Mus musculus Arsa Arylsulfatase A [P50428]

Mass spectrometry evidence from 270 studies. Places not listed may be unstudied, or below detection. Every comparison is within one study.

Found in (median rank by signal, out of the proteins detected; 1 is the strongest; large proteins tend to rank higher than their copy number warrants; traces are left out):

- sperm; no. 160 of 4200 (3 studies, 88 to 520)
- peritoneal mast cells; no. 440 of 4700 (1 study)
- microglia; no. 800 of 6000 (9 studies, middle half 540 to 1400)
- reprogrammed hepatocytes; no. 720 of 3800 (1 study)
- cerebrospinal fluid; no. 540 of 1900 (4 studies, 330 to 760)
- liver endothelial cells; no. 950 of 4100 (1 study)
- skin fibroblasts; no. 1100 of 5400 (1 study)
- 3T3-L1 adipocytes; no. 880 of 3000 (1 study)
- cortical cultures (Mus musculus with Human alphaherpesvirus 1); no. 1100 of 4100 (1 study)
- podocytes; no. 1500 of 7400 (1 study)
- splenic red pulp macrophages; no. 1400 of 6400 (1 study)
- round spermatids; no. 1500 of 6100 (2 studies, 1000 to 1900)
- calvarial osteoblasts; no. 1300 of 4800 (1 study)
- cultured microglia; no. 1600 of 7000 (1 study)
- cortical astrocytes; no. 1600 of 6500 (1 study)
- astrocytes; no. 1700 of 6800 (2 studies, 1500 to 1800)
- visceral adipose tissue; no. 1600 of 6300 (2 studies, 1300 to 2000)
- cortical cultures; no. 1300 of 4200 (1 study)
- fibroblasts; no. 1900 of 7900 (1 study)
- subcutaneous adipose tissue; no. 1700 of 6200 (2 studies, 1200 to 2100)
- gonadal white adipocytes; no. 2000 of 7600 (1 study)
- liver sinusoidal endothelial cells; no. 1900 of 6500 (1 study)
- thalamus; no. 2200 of 8800 (1 study)
- pericytes; no. 1700 of 5000 (1 study)
- lung fibroblasts; no. 2000 of 7100 (1 study)
- testis; no. 1700 of 4800 (8 studies, middle half 1500 to 2000)
- brain endothelial cells; no. 1800 of 5500 (3 studies, 1500 to 2300)
- subcutaneous white adipose tissue; no. 2000 of 6900 (2 studies, 1000 to 3000)
- epididymal white adipose tissue; no. 2000 of 6700 (2 studies, 1200 to 2800)
- spinal cord; no. 1800 of 5400 (2 studies, 1700 to 2000)
- brown adipose tissue; no. 1800 of 5000 (8 studies, middle half 1400 to 2200)
- lymph node fibroblastic reticular cells; no. 1300 of 2800 (1 study)
- cerebral cortex; no. 2100 of 6900 (6 studies, 1500 to 4500)
- spleen; no. 2300 of 8200 (4 studies, 2000 to 4400)
- mast cells; no. 2100 of 6600 (1 study)
- iKras PDAC cells; no. 1800 of 5100 (1 study)
- bone marrow-derived macrophages; no. 2000 of 6200 (8 studies, middle half 1300 to 3200)
- primary neurons; no. 2500 of 9200 (1 study)
- pancreatic cancer cells; no. 2300 of 7100 (1 study)
- Y1 cells; no. 1600 of 3400 (1 study)
- peritoneal exudate cells; no. 1900 of 4700 (1 study)
- cortico-hippocampal neurons; no. 1800 of 3800 (1 study)
- thoracic aorta; no. 2600 of 7900 (1 study)
- dorsal root ganglion; no. 2700 of 7900 (3 studies, 2500 to 3600)
- Hoxb8-derived macrophages; no. 2200 of 5100 (2 studies, 2100 to 2300)
- NIH-3T3 cells; no. 2300 of 5700 (3 studies, 1500 to 4600)
- Hoxb8-derived neutrophils; no. 2000 of 3900 (1 study)
- peritoneal macrophages; no. 2600 of 6800 (1 study)
- cultured hippocampal neurons; no. 2100 of 4400 (1 study)
- forebrain excitatory neurons; no. 2200 of 4700 (1 study)
- pancreatic islets; no. 2700 of 7200 (4 studies, 1800 to 3700)
- cortex; no. 2600 of 6700 (1 study)
- bEnd.3 cells; no. 2400 of 5300 (2 studies, 2400 to 2500)
- cerebellum; no. 2600 of 5700 (4 studies, 1500 to 3300)
- cecum; no. 2300 of 4200 (1 study)
- sciatic nerve; no. 2900 of 6700 (4 studies, 2500 to 3900)
- hypothalamus; no. 2800 of 6200 (4 studies, 1600 to 3000)
- embryonic fibroblasts; no. 2900 of 6500 (12 studies, middle half 2100 to 3300)
- RAW264.7 cells; no. 1900 of 2800 (1 study)
- intestinal epithelial cells; no. 3100 of 7300 (1 study)
- brain; no. 2800 of 6000 (23 studies, middle half 2300 to 3100)
- adipose tissue; no. 3000 of 6500 (1 study)
- spinal cord stem cell cultures; no. 3200 of 7700 (1 study)
- immortalized bone marrow-derived macrophages; no. 2200 of 3500 (3 studies, 1700 to 2300)
- corpus callosum; no. 2700 of 5100 (2 studies, 2300 to 3000)
- hippocampal CA pyramidal cell layer; no. 2300 of 3800 (1 study)
- cancer-associated fibroblasts; no. 2800 of 5500 (1 study)
- cortical neurons; no. 3100 of 6900 (3 studies, 2200 to 3800)
- LLC cells; no. 2800 of 5500 (1 study)
- hippocampus; no. 2900 of 5800 (17 studies, middle half 2500 to 3500)
- NSC-34 cells; no. 3100 of 6300 (1 study)
- aorta; no. 2700 of 4800 (1 study)
- lung tumor; no. 2900 of 5500 (1 study)
- MIN6 cells; no. 3700 of 8300 (1 study)
- liver; no. 3100 of 5800 (27 studies, middle half 2500 to 3900)
- osteoclasts; no. 2400 of 3500 (1 study)
- nucleus accumbens; no. 3000 of 5400 (1 study)
- pelvis; no. 3200 of 6100 (1 study)
- forearm bone; no. 3300 of 6400 (1 study)
- hematopoietic progenitor cells; no. 3400 of 6600 (1 study)
- forebrain; no. 3600 of 7600 (1 study)
- skin; no. 3100 of 5400 (2 studies, 1800 to 4400)
- AML cells; no. 3100 of 5600 (1 study)
- GT1-7 cells; no. 2600 of 3700 (1 study)
- glomerulus; no. 3600 of 7400 (2 studies, 3100 to 4200)
- small intestine; no. 3600 of 6900 (1 study)
- J774A.1 cells; no. 3300 of 5900 (1 study)
- femur; no. 3400 of 6200 (1 study)
- Hoxb8 progenitor cells; no. 3000 of 4800 (1 study)
- pancreatic epithelial cells; no. 3200 of 5400 (1 study)
- hepatoma cells; no. 4100 of 8600 (1 study)
- neural stem cells; no. 3200 of 5200 (2 studies, 810 to 5500)
- lung; no. 3500 of 6300 (9 studies, middle half 2200 to 4400)
- jejunum; no. 3900 of 7600 (2 studies, 1600 to 6200)
- BV-2 cells; no. 4100 of 8100 (1 study)
- B16 cells; no. 3400 of 5600 (1 study)
- LM3 cells; no. 3500 of 5800 (1 study)
- liver-recruited macrophages; no. 3100 of 4600 (1 study)
- intestine; no. 4100 of 7800 (2 studies, 3600 to 4500)
- Ba/F3 cells; no. 3400 of 5300 (2 studies, 2900 to 3900)
- mIMCD-3 cells; no. 3400 of 5100 (2 studies, 3200 to 3500)
- AML12 cells; no. 3700 of 5800 (2 studies, 2700 to 4700)
- hepatocytes; no. 3900 of 6600 (3 studies, 1600 to 4500)
- colon epithelial cells; no. 4000 of 6800 (1 study)
- kidney glomerulus; no. 4500 of 8800 (1 study)
- preosteoclasts; no. 3700 of 5600 (1 study)
- prefrontal cortex; no. 3900 of 6300 (2 studies, 3800 to 4100)
- N9 microglia; no. 4000 of 6300 (1 study)
- striatum; no. 4100 of 6700 (4 studies, 2300 to 4700)
- colon; no. 4800 of 8800 (1 study)
- skeletal muscle; no. 4600 of 7500 (2 studies, 4100 to 5100)
- heart; no. 4300 of 6500 (3 studies, 3400 to 5000)
- CD8+ T cells; no. 4700 of 7700 (3 studies, 1900 to 4800)
- neuroblastoma tumor; no. 4800 of 8200 (2 studies, 3200 to 6500)
- CD4+ T cells; no. 4600 of 7200 (2 studies, 4600 to 4700)
- embryonic stem cells; no. 4800 of 7200 (1 study)
- kidney; no. 5300 of 8200 (3 studies, 5200 to 6500)
- glomeruli; no. 6300 of 9700 (1 study)

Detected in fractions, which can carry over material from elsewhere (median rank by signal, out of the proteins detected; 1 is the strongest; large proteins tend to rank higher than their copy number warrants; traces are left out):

- brain endothelial cells, culture medium; no. 130 of 2000 (1 study)
- small intestinal epithelial cells, cytosol; no. 280 of 4900 (1 study)
- brain endothelial cells, extracellular vesicles; no. 400 of 4900 (1 study)
- 8661 pancreatic cancer cells, culture medium; no. 330 of 2600 (1 study)
- 9091 pancreatic cancer cells, culture medium; no. 380 of 2700 (1 study)
- small intestinal epithelial cells, membranes; no. 610 of 6400 (1 study)
- embryonic fibroblasts, culture medium; no. 400 of 2200 (2 studies, 230 to 570)
- cancer-associated fibroblasts, culture medium; no. 580 of 3400 (1 study)
- brown adipose tissue, mitochondria; no. 1200 of 4300 (1 study)
- cerebral cortex, synaptosomes; no. 1800 of 8100 (1 study)
- bone marrow, cytoplasm; no. 2100 of 8000 (1 study)
- hippocampus, synaptosomes; no. 2300 of 8100 (1 study)
- bone marrow, membranes; no. 2500 of 8500 (1 study)

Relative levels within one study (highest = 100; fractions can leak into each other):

- cultured microglia 100, microglia 26, BV-2 cells 13
- brain 100, liver 43, kidney 39
- dorsal root ganglion 100, sciatic nerve 78, dorsal spinal cord 75, paw skin 22
- fractions of 4T1 cells: motile vesicles 100, 2800 g pellet 16, blebbisomes 7, large extracellular vesicles 6, down to small extracellular vesicles 4

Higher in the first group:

- mouse Ba/F3 cells expressing FLT3-ITD with the insertion in the juxtamembrane domain; quizartinib (24 h) vs untreated: 1.8x (n=4)
- cytoplasmic fraction of bone marrow cells from INR leukemic mice co-cultured with bone marrow endothelial cells; Compound 27 Elovl1 inhibitor (5 days) vs vehicle: 1.7x (n=3)
- C2C12 mouse myoblast cells; Zbed6 knockout vs wild type: 2.9x
- cerebrospinal fluid of 3-month-old C57BL/6J mice; pexidartinib (PLX3397) microglia depletion vs untreated control: 2.9x (n=9)
- mouse embryonic fibroblasts and early iPSC colonies during reprogramming with Yamanaka factors; CYLD-deficient vs wild-type, day 3 of reprogramming: 2.3x (n=3)
- mouse EPP2 pancreatic cancer cells with doxycycline-induced Cas9; 50 nM rapamycin (40 h) vs DMSO in Ctu1 knockout cells: 1.6x (n=5)
- mouse EPP2 pancreatic cancer cells with doxycycline-induced Cas9; 50 nM rapamycin (40 h) vs DMSO in Elp3 knockout cells: 1.7x (n=5)
- mouse H2.35 liver epithelial cells; 0.3 µM remdesivir plus 6 µM ivermectin vs infected DMSO control: 2.5x (n=3)
- mouse Hepa1-6 hepatoma cells; 6-AN/Cys@ZIF-8 (24 h) vs untreated: 1.6x (n=4)
- neutrophils differentiated from mouse Hoxb8 cells for 4 days vs mouse Hoxb8 cell-derived progenitors, before differentiation; day 4 neutrophils vs day 0 progenitors, control cells: 2.3x (n=3)
- small intestinal organoids from VillinCreER T2 Cdk8 flox/flox Cdk19 knockout mice; 4-OHT-induced Cdk8 deletion (Cdk8/19 knockout) vs ethanol vehicle: 2.2x (n=3)
- kidney of mice with hepatocyte-specific Uox deletion and control mice; liver-specific Uox knockout vs control: 1.7x (n=6)
- cytoplasmic fraction of livers from 3-month-old C57BL/6 mice; hepatocyte-specific Atg7 knockout vs control: 2.7x
- quiescent primary lung fibroblasts from mice, grown to confluence in culture; 450 mOsm/l medium vs 350 mOsm/l control, both at 37 °C: 1.3x (n=2)
- cultured primary mouse mast cells; IL-4 and IL-33 vs untreated: 1.5x (n=4)
- cultured primary mouse mast cells; IgE, IL-4 and IL-33 vs untreated: 1.6x (n=4)
- mouse embryonic fibroblast (MEF) cells; osmotic stress (sucrose 450 mosm/L, 24 h) vs control medium, both mock transfected: 2.4x (n=5)
- pancreatic islets of female mice; beta-cell Vps41 knockout vs floxed control: 1.5x (n=3)
- right ventricle of adult mice; high-fat diet, L-NAME and chronic hypoxia vs standard chow diet: 3.2x (n=4)
- right ventricle of adult mice; chronic hypoxia vs standard chow diet (normoxia): 2.3x (n=4)
- sorted male germ cells from mouse testis; round spermatids vs late diplotene spermatocytes: 2.9x (n=3)
- back skin of adult mice; cligosiban vs vehicle gel, both with imiquimod: 1.6x (n=6)
- sorted male germ cells from mouse testis; early diplotene vs late pachytene spermatocytes: 1.5x (n=3)

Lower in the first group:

- conditioned medium of lethally irradiated mouse 3T3-J2 fibroblast feeder cells; low-quality vs standard-quality feeder layer, medium at 6 h: 4.3x (n=3)
- conditioned medium of lethally irradiated mouse 3T3-J2 fibroblast feeder cells; low-quality vs standard-quality feeder layer, medium at 16 h: 2.4x (n=3)
- CD8+ T cells from wild-type mice; CD3/CD28 stimulation for 48 h vs not stimulated, Foxk1 knockout: 4.6x (n=4)
- mouse embryonic fibroblasts and early iPSC colonies during reprogramming with Yamanaka factors; day 3 vs day 0 of reprogramming, wild-type: 2x (n=3)
- immortalized adult-derived mouse microglial (IMG) cells; LPS (24 h) vs untreated, in wild type cells: 1.6x (n=3)
- mitochondria isolated from liver of adult C3H/HeJ mice; DEN-induced tumor vs saline-treated liver: 2.8x (n=8)
- mouse MBEC4 brain microvascular endothelial cells; low arginine vs normal arginine medium, both with DMSO: 2.1x (n=3)
- mouse MBEC4 brain microvascular endothelial cells; low arginine vs normal arginine medium, both with GCN2iB: 2.2x (n=3)
- allograft tumors of mouse melanoma cells grown in C57BL/6 mice; Ndufs4 knockout vs non-targeting control: 1.8x (n=4)
- CD11b-positive microglia isolated from cerebrum of mice; APP NL-G-F knock-in vs wild type, 6 months old: 1.7x (n=3)
- CD11b-positive microglia isolated from cerebrum of mice; APP NL-G-F knock-in vs wild type, 12 months old: 1.8x (n=3)
- purified monocytic myeloid-derived suppressor cells differentiated ex vivo from bone marrow of C57BL/6 mice vs ex vivo differentiated bone marrow-derived myeloid cells of C57BL/6 mice cultured in B16F0-MCSF conditioned medium; monocytic MDSC vs TAM: 4.7x (n=3)
- conditioned medium of cultured pancreatic cancer cells derived from KPCP mouse tumors; BB94 vs DMSO: 1.6x (n=3)
- primary hepatocytes isolated from liver of adult male C57BL/6NTac mice and 2D-cultured vs liver of adult male C57BL/6NTac mice; 24 h 2D culture of primary hepatocytes vs whole liver: 2.5x (n=8)
- sperm from the cauda epididymis of 8-week-old male mice; Tmem232 knockout vs wild type: 2.1x (n=3)
- testes of adult mice; Mov10l1 conditional knockout vs littermate control: 3.6x (n=5)
- testis of six-week-old male C57 mice; NHWD870 (4 mg/kg, 3 weeks) vs untreated: 1.7x (n=3)

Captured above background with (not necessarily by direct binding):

- biotin-labeled proteins enriched from mouse cerebellum after in vivo photo-proximity labeling with GRID2 nanobody Nb381-DBF and labeling reagent 2; light irradiation (100 mA) vs no light: quantified only in light 100 mA (n=2)
- biotin-labeled proteins enriched from mouse cerebellum after in vivo photo-proximity labeling with GRID2 nanobody Nb381-DBF and labeling reagent 3 (Hyd-PEG4-dBt); light irradiation (100 mA) vs no light: 7x (n=2)
- biotin-labeled proteins enriched from mouse cerebellum after in vivo photo-proximity labeling with GRID2 nanobody Nb381-DBF and labeling reagent 3 (Hyd-PEG4-dBt); light irradiation (50 mA) vs no light: 4.3x (n=2)
- anti-HA pull-downs from immortalized mouse embryonic fibroblasts; LysoTag lysosome IP vs mock IP, wild-type VPS35: 35x (n=6)
- anti-HA pull-downs from immortalized mouse embryonic fibroblasts; LysoTag lysosome IP vs mock IP, VPS35 D620N: 45x (n=6)
- anti-HA pull-downs from homozygous VPS35 D620N knock-in mouse embryonic fibroblasts; LysoTag lysosome IP vs mock IP: 13x (n=6)
- lysosomal immunoprecipitates from doxycycline-inducible Cas9 mouse embryonic fibroblasts expressing TMEM192 tags; TMEM192-3xHA Lyso-IP vs TMEM192-2xFlag control IP: 3.2x (n=4)
- lysosome immunoprecipitates from liver of adult mice; LysoTag (L+) lysosome IP vs control (L-) IP: 97x (n=3)
- anti-HA lysosome immunoprecipitates from mouse Neuro-2a neuroblastoma cells; TMEM192-3xHA anti-HA LysoIP vs untagged background, cells expressing human APOE3: 12x (n=3)
- anti-HA lysosome immunoprecipitates from mouse Neuro-2a neuroblastoma cells; TMEM192-3xHA anti-HA LysoIP vs untagged background, cells expressing human APOE4: 10x (n=3)

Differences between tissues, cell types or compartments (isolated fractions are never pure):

- extracellular vesicles from mouse 4T1 breast cancer cells; MoVes vs small EVs: 27x higher (n=3)
- extracellular vesicles from mouse 4T1 breast cancer cells; MoVes vs large EVs: 13x higher (n=3)
- Mus musculus; isolated brain endothelial cells vs full brain tissue: 2x higher (n=4)
- Mus musculus; kidney vs brain: 2.6x lower (n=2)
- Mus musculus; liver vs brain: 2.3x lower (n=2)
- Mus musculus; sorted mast cells vs total peritoneal exudate cells: 9.2x higher (n=6)